== LOC100272855 (T-complex protein 1 subunit eta), Zea mays [A0A804P4D4] ==

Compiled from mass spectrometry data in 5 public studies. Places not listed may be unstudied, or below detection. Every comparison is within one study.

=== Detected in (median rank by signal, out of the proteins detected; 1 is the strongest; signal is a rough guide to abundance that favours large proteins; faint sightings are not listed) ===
- root: rank 380 of 1600 (4 studies, 380 to 540)
- leaf: rank 470 of 1500 (1 study)
- root (Zea mays with Herbaspirillum seropedicae): rank 490 of 1000 (1 study)

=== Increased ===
- leaves of popcorn maize seedlings of the osmotic-sensitive inbred line 1877-3; PEG osmotic stress vs control in sensitive line: 1.6x (n=3)